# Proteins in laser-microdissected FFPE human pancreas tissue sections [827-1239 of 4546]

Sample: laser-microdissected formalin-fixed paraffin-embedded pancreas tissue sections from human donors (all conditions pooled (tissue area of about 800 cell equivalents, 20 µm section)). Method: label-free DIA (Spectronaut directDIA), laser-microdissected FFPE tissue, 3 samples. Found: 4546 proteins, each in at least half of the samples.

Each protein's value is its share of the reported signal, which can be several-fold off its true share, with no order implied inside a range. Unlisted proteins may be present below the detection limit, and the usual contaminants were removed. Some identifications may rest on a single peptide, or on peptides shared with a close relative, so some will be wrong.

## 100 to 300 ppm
A1BG – Alpha-1B-glycoprotein
ACAD8 – Isobutyryl-CoA dehydrogenase, mitochondrial
ACAD9 – Complex I assembly factor ACAD9, mitochondrial
ACBD3 – Golgi resident protein GCP60
ACOT13 – Acyl-coenzyme A thioesterase 13
ACOT9 – Acyl-coenzyme A thioesterase 9, mitochondrial
ACTR1B – Beta-centractin
ADH1C – Alcohol dehydrogenase 1C
ADH5 – Alcohol dehydrogenase class-3
AIDA – Axin interactor, dorsalization-associated protein
AKR7A3 – Aldo-keto reductase family 7 member A3
ALAD – Delta-aminolevulinic acid dehydratase
ALDH1B1 – Aldehyde dehydrogenase X, mitochondrial
ALDH5A1 – Succinate-semialdehyde dehydrogenase, mitochondrial
ALG2 – Alpha-1,3/1,6-mannosyltransferase ALG2
ALYREF – THO complex subunit 4
AMPD2 – AMP deaminase 2
AP2B1 – AP-2 complex subunit beta
AP3B1 – AP-3 complex subunit beta-1
APMAP – Adipocyte plasma membrane-associated protein
APOA1 – Apolipoprotein A-I
ARFGAP3 – ADP-ribosylation factor GTPase-activating protein 3
ARHGAP18 – Rho GTPase-activating protein 18
ARHGEF40 – Rho guanine nucleotide exchange factor 40
ARL1 – ADP-ribosylation factor-like protein 1
ARL6IP5 – PRA1 family protein 3
ARMC1 – Armadillo repeat-containing protein 1
ASCC2 – Activating signal cointegrator 1 complex subunit 2
ATAD3A – ATPase family AAA domain-containing protein 3A
ATP1B1 – Sodium/potassium-transporting ATPase subunit beta-1
ATP2A2 – Sarcoplasmic/endoplasmic reticulum calcium ATPase 2
ATP5F1D – ATP synthase F(1) complex subunit delta, mitochondrial
ATP5PF – ATP synthase peripheral stalk subunit F6, mitochondrial
ATP6V1B2 – V-type proton ATPase subunit B, brain isoform
B2M – Beta-2-microglobulin
BCAP31 – B-cell receptor-associated protein 31
BCS1L – Mitochondrial chaperone BCS1
BDH2 – Dehydrogenase/reductase SDR family member 6
BGN – Biglycan
BLOC1S2 – Biogenesis of lysosome-related organelles complex 1 subunit 2
BLVRA – Biliverdin reductase A
BRIX1 – Ribosome biogenesis protein BRX1 homolog
BZW1 – eIF5-mimic protein 2
C1QC – Complement C1q subcomponent subunit C
C3 – Complement C3
C9 – Complement component C9
CAD – Multifunctional protein CAD
CAND1 – Cullin-associated NEDD8-dissociated protein 1
CAPG – Macrophage-capping protein
CAPZB – F-actin-capping protein subunit beta
CASP7 – Caspase-7
CAVIN2 – Caveolae-associated protein 2
CBS – Cystathionine beta-synthase
CCDC9 – Coiled-coil domain-containing protein 9
CCDC90B – Coiled-coil domain-containing protein 90B, mitochondrial
CCNK – Cyclin-K
CCS – Copper chaperone for superoxide dismutase
CCT2 – T-complex protein 1 subunit beta
CD2AP – CD2-associated protein
CDH1 – Cadherin-1
CIRBP – Cold-inducible RNA-binding protein
CISD1 – CDGSH iron-sulfur domain-containing protein 1
CLCC1 – Chloride channel CLIC-like protein 1
CLCN3 – H(+)/Cl(-) exchange transporter 3
CLTB – Clathrin light chain B
CLUH – Clustered mitochondria protein homolog
CMAS – N-acylneuraminate cytidylyltransferase
CNPY2 – Protein canopy homolog 2
COASY – Bifunctional coenzyme A synthase
COLGALT1 – Procollagen galactosyltransferase 1
COPE – Coatomer subunit epsilon
COPZ1 – Coatomer subunit zeta-1
COQ8A – Atypical kinase COQ8A, mitochondrial
CORO1C – Coronin-1C
CPE – Carboxypeptidase E
CPNE3 – Copine-3
CPVL – Probable serine carboxypeptidase CPVL
CSNK2A1 – Casein kinase II subunit alpha
CSNK2B – Casein kinase II subunit beta
CST3 – Cystatin-C
CTH – Cystathionine gamma-lyase
CTSB – Cathepsin B
CYFIP1 – Cytoplasmic FMR1-interacting protein 1
CYP51A1 – Lanosterol 14-alpha demethylase
DARS2 – Aspartate--tRNA ligase, mitochondrial
DCAKD – Dephospho-CoA kinase domain-containing protein
DDAH2 – Putative hydrolase DDAH2
DDX21 – Nucleolar RNA helicase 2
DDX39B – Spliceosome RNA helicase DDX39B
DDX5 – Probable ATP-dependent RNA helicase DDX5
DHRS1 – Dehydrogenase/reductase SDR family member 1
DHRS4 – Dehydrogenase/reductase SDR family member 4
DHX15 – ATP-dependent RNA helicase DHX15
DHX30 – ATP-dependent RNA helicase DHX30
DLG1 – Disks large homolog 1
DMD – Dystrophin
DNAJA3 – DnaJ homolog subfamily A member 3, mitochondrial
DNAJC8 – DnaJ homolog subfamily C member 8
DNM1L – Dynamin-1-like protein
DPM1 – Dolichol-phosphate mannosyltransferase subunit 1
DPYSL2 – Dihydropyrimidinase-related protein 2
EARS2 – Nondiscriminating glutamyl-tRNA synthetase EARS2, mitochondrial
ECI1 – Enoyl-CoA delta isomerase 1, mitochondrial
ECI2 – Enoyl-CoA delta isomerase 2
EDF1 – Endothelial differentiation-related factor 1
EEF1E1 – Eukaryotic translation elongation factor 1 epsilon-1
EIF2A – Eukaryotic translation initiation factor 2A
EIF2B4 – Translation initiation factor eIF2B subunit delta
EIF3F – Eukaryotic translation initiation factor 3 subunit F
EIF3I – Eukaryotic translation initiation factor 3 subunit I
EIF4E – Eukaryotic translation initiation factor 4E
EIF5 – Eukaryotic translation initiation factor 5
ELMO1 – Engulfment and cell motility protein 1
ELOC – Elongin-C
ERAP1 – Endoplasmic reticulum aminopeptidase 1
ERGIC1 – Endoplasmic reticulum-Golgi intermediate compartment protein 1
ERH – Enhancer of rudimentary homolog
ERLEC1 – Endoplasmic reticulum lectin 1
ERO1A – ERO1-like protein alpha
ETF1 – Eukaryotic peptide chain release factor subunit 1
FABP5 – Fatty acid-binding protein 5
FAHD1 – Oxaloacetate tautomerase FAHD1, mitochondrial
FAM162A – Protein FAM162A
FASN – Fatty acid synthase
FKBP3 – Peptidyl-prolyl cis-trans isomerase FKBP3
FN1 – Fibronectin
FNTA – Protein farnesyltransferase/geranylgeranyltransferase type-1 subunit alpha
FTH1 – Ferritin heavy chain
FUS – RNA-binding protein FUS
GART – Trifunctional purine biosynthetic protein adenosine-3
GC – Vitamin D-binding protein
GCA – Grancalcin
GCN1 – Stalled ribosome sensor GCN1
GGACT – Gamma-glutamylaminecyclotransferase
GGT5 – Glutathione hydrolase 5 proenzyme
GIPC2 – PDZ domain-containing protein GIPC2
GLRX3 – Glutaredoxin-3
GLS – Glutaminase kidney isoform, mitochondrial
GLTP – Glycolipid transfer protein
GMPPB – Mannose-1-phosphate guanylyltransferase catalytic subunit beta
GOLPH3L – Golgi phosphoprotein 3-like
GPD1L – Glycerol-3-phosphate dehydrogenase 1-like protein
GPX3 – Glutathione peroxidase 3
GRB14 – Growth factor receptor-bound protein 14
GRB2 – Growth factor receptor-bound protein 2
GRPEL1 – GrpE protein homolog 1, mitochondrial
GSN – Gelsolin
GSTA4 – Glutathione S-transferase A4
GTF2I – General transcription factor II-I
H2BC1 – Histone H2B type 1-A
HAS1 – Hyaluronan synthase 1
HDDC2 – 5'-deoxynucleotidase HDDC2
HID1 – Protein HID1
HINT2 – Adenosine 5'-monophosphoramidase HINT2
HK2 – Hexokinase-2
HNRNPD – Heterogeneous nuclear ribonucleoprotein D0
HNRNPDL – Heterogeneous nuclear ribonucleoprotein D-like
HNRNPF – Heterogeneous nuclear ribonucleoprotein F
HNRNPH3 – Heterogeneous nuclear ribonucleoprotein H3
HNRNPU – Heterogeneous nuclear ribonucleoprotein U
HOGA1 – 4-hydroxy-2-oxoglutarate aldolase, mitochondrial
HP1BP3 – Heterochromatin protein 1-binding protein 3
HPRT1 – Hypoxanthine-guanine phosphoribosyltransferase
HSPA13 – Heat shock 70 kDa protein 13
HUWE1 – E3 ubiquitin-protein ligase HUWE1
IDH3B – Isocitrate dehydrogenase [NAD] subunit beta, mitochondrial
IDH3G – Isocitrate dehydrogenase [NAD] subunit gamma, mitochondrial
IER3IP1 – Immediate early response 3-interacting protein 1
IGFBP2 – Insulin-like growth factor-binding protein 2
IGHV3-74 – Immunoglobulin heavy variable 3-74
ILF2 – Interleukin enhancer-binding factor 2
ILVBL – 2-hydroxyacyl-CoA lyase 2
IRAG2 – Inositol 1,4,5-triphosphate receptor associated 2
ISCA2 – Iron-sulfur cluster assembly 2 homolog, mitochondrial
ISOC1 – Isochorismatase domain-containing protein 1
ITGA1 – Integrin alpha-1
ITGB1 – Integrin beta-1
ITIH5 – Inter-alpha-trypsin inhibitor heavy chain H5
KARS1 – Lysine--tRNA ligase
KCNJ5 – G protein-activated inward rectifier potassium channel 4
KLK1 – Kallikrein-1
KPNB1 – Importin subunit beta-1
LAS1L – Ribosomal biogenesis protein LAS1L
LCP1 – Plastin-2
LEMD2 – LEM domain-containing protein 2
LIN7A – Protein lin-7 homolog A
LMF2 – Lipase maturation factor 2
LRBA – Lipopolysaccharide-responsive and beige-like anchor protein
LRRC47 – Leucine-rich repeat-containing protein 47
LSS – Lanosterol synthase
LTA4H – Leukotriene A-4 hydrolase
LYPLA1 – Acyl-protein thioesterase 1
LYPLA2 – Acyl-protein thioesterase 2
MAGT1 – Dolichyl-diphosphooligosaccharide--protein glycosyltransferase subunit MAGT1
MANSC1 – MANSC domain-containing protein 1
MAPK14 – Mitogen-activated protein kinase 14
MAPK9 – Mitogen-activated protein kinase 9
MAPRE1 – Microtubule-associated protein RP/EB family member 1
MAT1A – S-adenosylmethionine synthase isoform type-1
MCTS1 – Malignant T-cell-amplified sequence 1
MDH1 – Malate dehydrogenase, cytoplasmic
MESD – LRP chaperone MESD
MFGE8 – Lactadherin
MIA2 – Melanoma inhibitory activity protein 2
MIA3 – Transport and Golgi organization protein 1 homolog
MIEN1 – Migration and invasion enhancer 1
MPV17L – Mpv17-like protein
MRE11 – Double-strand break repair protein MRE11
MRPL13 – Large ribosomal subunit protein uL13m
MRPL19 – Large ribosomal subunit protein bL19m
MRPL23 – Large ribosomal subunit protein uL23m
MRPL27 – Large ribosomal subunit protein bL27m
MRPL38 – Large ribosomal subunit protein mL38
MRPS5 – Small ribosomal subunit protein uS5m
MSN – Moesin
MSRA – Mitochondrial peptide methionine sulfoxide reductase
MTA2 – Metastasis-associated protein MTA2
MTAP – S-methyl-5'-thioadenosine phosphorylase
MTCH2 – Mitochondrial carrier homolog 2
MTDH – Protein LYRIC
MYO1B – Unconventional myosin-Ib
MYO1D – Unconventional myosin-Id
NAA16 – N-alpha-acetyltransferase 16, NatA auxiliary subunit
NARS1 – Asparagine--tRNA ligase, cytoplasmic
NAXD – ATP-dependent (S)-NAD(P)H-hydrate dehydratase
NCSTN – Nicastrin
NDRG3 – Protein NDRG3
NDUFA10 – NADH dehydrogenase [ubiquinone] 1 alpha subcomplex subunit 10, mitochondrial
NDUFA6 – NADH dehydrogenase [ubiquinone] 1 alpha subcomplex subunit 6
NDUFA9 – NADH dehydrogenase [ubiquinone] 1 alpha subcomplex subunit 9, mitochondrial
NDUFV1 – NADH dehydrogenase [ubiquinone] flavoprotein 1, mitochondrial
NENF – Neudesin
NME3 – Nucleoside diphosphate kinase 3
NMT1 – Glycylpeptide N-tetradecanoyltransferase 1
NPM1 – Nucleophosmin
NRAS – GTPase NRas
NTF3 – Neurotrophin-3
NTMT1 – N-terminal Xaa-Pro-Lys N-methyltransferase 1
NUP107 – Nuclear pore complex protein Nup107
NXN – Nucleoredoxin
OLA1 – Obg-like ATPase 1
ORM2 – Alpha-1-acid glycoprotein 2
PABPC1L – Polyadenylate-binding protein 1-like
PACSIN2 – Protein kinase C and casein kinase substrate in neurons protein 2
PARP1 – Poly [ADP-ribose] polymerase 1
PC – Pyruvate carboxylase, mitochondrial
PCSK1N – ProSAAS
PDCD10 – Programmed cell death protein 10
PDCD5 – Programmed cell death protein 5
PDCD6 – Programmed cell death protein 6
PDHB – Pyruvate dehydrogenase E1 component subunit beta, mitochondrial
PDXK – Pyridoxal kinase
PEA15 – Astrocytic phosphoprotein PEA-15
PFKL – ATP-dependent 6-phosphofructokinase, liver type
PHPT1 – 14 kDa phosphohistidine phosphatase
PI4K2A – Phosphatidylinositol 4-kinase type 2-alpha
PIP4K2C – Phosphatidylinositol 5-phosphate 4-kinase type-2 gamma
PITRM1 – Presequence protease, mitochondrial
PLCH1 – 1-phosphatidylinositol 4,5-bisphosphate phosphodiesterase eta-1
POLR1C – DNA-directed RNA polymerases I and III subunit RPAC1
POR – NADPH--cytochrome P450 reductase
PPA1 – Inorganic pyrophosphatase
PPAT – Amidophosphoribosyltransferase
PRDM10 – PR domain zinc finger protein 10
PREP – Prolyl endopeptidase
PRMT5 – Protein arginine N-methyltransferase 5
PRPH – Peripherin
PRRC1 – Protein PRRC1
PSMA2 – Proteasome subunit alpha type-2
PSMB1 – Proteasome subunit beta type-1
PSMC1 – 26S proteasome regulatory subunit 4
PSMC3 – 26S proteasome regulatory subunit 6A
PSMD12 – 26S proteasome non-ATPase regulatory subunit 12
PSMD13 – 26S proteasome non-ATPase regulatory subunit 13
PSMD5 – 26S proteasome non-ATPase regulatory subunit 5
PSMD6 – 26S proteasome non-ATPase regulatory subunit 6
PSPC1 – Paraspeckle component 1
PTDSS2 – Phosphatidylserine synthase 2
PTGR3 – Prostaglandin reductase 3
PURA – Transcriptional activator protein Pur-alpha
PYGB – Glycogen phosphorylase, brain form
RAB10 – Ras-related protein Rab-10
RAB22A – Ras-related protein Rab-22A
RAB2A – Ras-related protein Rab-2A
RAB5B – Ras-related protein Rab-5B
RABGGTA – Geranylgeranyl transferase type-2 subunit alpha
RAD23B – UV excision repair protein RAD23 homolog B
RAE1 – mRNA export factor RAE1
RANBP3 – Ran-binding protein 3
RANGAP1 – Ran GTPase-activating protein 1
RARS1 – Arginine--tRNA ligase, cytoplasmic
RBBP7 – Histone-binding protein RBBP7
RBKS – Ribokinase
RBM14 – RNA-binding protein 14
RBM25 – RNA-binding protein 25
RCN1 – Reticulocalbin-1
RDH14 – Retinol dehydrogenase 14
RFT1 – Man(5)GlcNAc(2)-PP-dolichol translocation protein RFT1
RHOT2 – Mitochondrial Rho GTPase 2
RNPEP – Aminopeptidase B
RPIA – Ribose-5-phosphate isomerase
RPL36A – Large ribosomal subunit protein eL42
RPL37 – Large ribosomal subunit protein eL37
RPS6KA3 – Ribosomal protein S6 kinase alpha-3
RRP12 – RRP12-like protein
RUVBL2 – RuvB-like 2
S100A11 – Protein S100-A11
SAMHD1 – Deoxynucleoside triphosphate triphosphohydrolase SAMHD1
SAR1A – Small COPII coat GTPase SAR1A
SARS2 – Serine--tRNA ligase, mitochondrial
SCGN – Secretagogin
SEC13 – Protein SEC13 homolog
SEC24A – Protein transport protein Sec24A
SEC24B – Protein transport protein Sec24B
SEC24C – Protein transport protein Sec24C
SEC61A1 – Protein transport protein Sec61 subunit alpha isoform 1
SEC62 – Translocation protein SEC62
SEL1L – Protein sel-1 homolog 1
SEPHS2 – Selenide, water dikinase 2
SEPTIN10 – Septin-10
SEPTIN9 – Septin-9
SERPINA3 – Alpha-1-antichymotrypsin
SERPINB8 – Serpin B8
SERPINB9 – Serpin B9
SERPINI2 – Serpin I2
SF3B3 – Splicing factor 3B subunit 3
SF3B6 – Splicing factor 3B subunit 6
SH3BGRL3 – SH3 domain-binding glutamic acid-rich-like protein 3
SIL1 – Nucleotide exchange factor SIL1
SLC25A11 – Mitochondrial 2-oxoglutarate/malate carrier protein
SLC25A13 – Electrogenic aspartate/glutamate antiporter SLC25A13, mitochondrial
SLC25A20 – Mitochondrial carnitine/acylcarnitine carrier protein
SLC25A24 – Mitochondrial adenyl nucleotide antiporter SLC25A24
SLC30A7 – Zinc transporter 7
SLC39A14 – Metal cation symporter ZIP14
SMC1A – Structural maintenance of chromosomes protein 1A
SMU1 – WD40 repeat-containing protein SMU1
SNRNP200 – U5 small nuclear ribonucleoprotein 200 kDa helicase
SNRNP70 – U1 small nuclear ribonucleoprotein 70 kDa
SNRPGP15/SNRPG – Putative small nuclear ribonucleoprotein G-like protein 15
SNX3 – Sorting nexin-3
SNX9 – Sorting nexin-9
SOD2 – Superoxide dismutase [Mn], mitochondrial
SPAG9 – C-Jun-amino-terminal kinase-interacting protein 4
SPCS1 – Signal peptidase complex subunit 1
SPCS3 – Signal peptidase complex subunit 3
SRP14 – Signal recognition particle 14 kDa protein
SRR – Serine racemase
SRRM2 – Serine/arginine repetitive matrix protein 2
SRSF1 – Serine/arginine-rich splicing factor 1
SRSF10 – Serine/arginine-rich splicing factor 10
SRSF9 – Serine/arginine-rich splicing factor 9
SSRP1 – FACT complex subunit SSRP1
STOM – Stomatin
STRAP – Serine-threonine kinase receptor-associated protein
STX16 – Syntaxin-16
STXBP6 – Syntaxin-binding protein 6
SULT1A3/SULT1A4 – Sulfotransferase 1A3
SUMO1 – Small ubiquitin-related modifier 1
TACO1 – Translational activator of cytochrome c oxidase 1
TBC1D15 – TBC1 domain family member 15
TBL2 – Transducin beta-like protein 2
TCERG1 – Transcription elongation regulator 1
THEM6 – Protein THEM6
THYN1 – Thymocyte nuclear protein 1
TIAL1 – Nucleolysin TIAR
TM9SF3 – Transmembrane 9 superfamily member 3
TMED10 – Transmembrane emp24 domain-containing protein 10
TMEM263 – Transmembrane protein 263
TMEM87B – Transmembrane protein 87B
TMOD3 – Tropomodulin-3
TMSB10 – Thymosin beta-10
TNPO2 – Transportin-2
TNS1 – Tensin-1
TOLLIP – Toll-interacting protein
TPM1 – Tropomyosin alpha-1 chain
TPM3 – Tropomyosin alpha-3 chain
TPT1 – Translationally-controlled tumor protein
TRA2B – Transformer-2 protein homolog beta
TSN – Translin
TSTD1 – Thiosulfate:glutathione sulfurtransferase
TUBA3E – Tubulin alpha-3E chain
TUBB3 – Tubulin beta-3 chain
TUBGCP2 – Gamma-tubulin complex component 2
TWF1 – Twinfilin-1
TXNDC5 – Thioredoxin domain-containing protein 5
UAP1L1 – UDP-N-acetylhexosamine pyrophosphorylase-like protein 1
UBA3 – NEDD8-activating enzyme E1 catalytic subunit
UBA6 – Ubiquitin-like modifier-activating enzyme 6
UBAP2L – Ubiquitin-associated protein 2-like
UBE2D3/UBE2D2 – Ubiquitin-conjugating enzyme E2 D3
UBE2V1 – Ubiquitin-conjugating enzyme E2 variant 1
UBXN4 – UBX domain-containing protein 4
UCHL5 – Ubiquitin carboxyl-terminal hydrolase isozyme L5
UGP2 – UTP--glucose-1-phosphate uridylyltransferase
USE1 – Vesicle transport protein USE1
USP10 – Ubiquitin carboxyl-terminal hydrolase 10
USP5 – Ubiquitin carboxyl-terminal hydrolase 5
VAMP8 – Vesicle-associated membrane protein 8
VMA12 – Vacuolar ATPase assembly protein VMA12
VPS18 – Vacuolar protein sorting-associated protein 18 homolog
VPS26C – Vacuolar protein sorting-associated protein 26C
VPS52 – Vacuolar protein sorting-associated protein 52 homolog
VPS53 – Vacuolar protein sorting-associated protein 53 homolog
WARS1 – Tryptophan--tRNA ligase, cytoplasmic
WARS2 – Tryptophan--tRNA ligase, mitochondrial
WASL – Actin nucleation-promoting factor WASL
WDR45B – WD repeat domain phosphoinositide-interacting protein 3
XPO1 – Exportin-1
YIPF3 – Protein YIPF3
YWHAH – 14-3-3 protein eta
ZFYVE21 – Zinc finger FYVE domain-containing protein 21
ZNF706 – Zinc finger protein 706